# ACP1, Low molecular weight phosphotyrosine protein phosphatase, Bos taurus

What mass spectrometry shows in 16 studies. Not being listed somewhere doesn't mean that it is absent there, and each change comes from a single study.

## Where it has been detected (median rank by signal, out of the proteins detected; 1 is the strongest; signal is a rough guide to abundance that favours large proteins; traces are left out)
• submandibular gland [#430 of 3100 (1 study)]
• oocytes [#410 of 840 (1 study)]
• sperm [#720 of 1700 (3 studies, 510 to 1000)]
• vitreous humor [#600 of 1200 (1 study)]
• liver [#500 of 720 (1 study)]
• corpus luteum [#910 of 1700 (1 study)]
• endometrial epithelial cells [#910 of 1700 (1 study)]
• MDBK cells [#1400 of 3100 (1 study)]
• blastocyst [#1200 of 2300 (1 study)]
• MDBK cells (Bos taurus with Caprine alphaherpesvirus 1) [#1400 of 3100 (1 study)]
• 4-6 cell embryo [#1100 of 1600 (1 study)]
• anterior pituitary [#1700 of 3800 (1 study)]
• testis [#1800 of 4400 (1 study)]
• kidney [#2000 of 5200 (1 study)]
• granulosa cells [#2600 of 4100 (1 study)]

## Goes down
• estrous cycle day >18 vs day 13-17 (regression), in corpus luteum of German Fleckvieh dairy cows: 1.7-fold (n=8)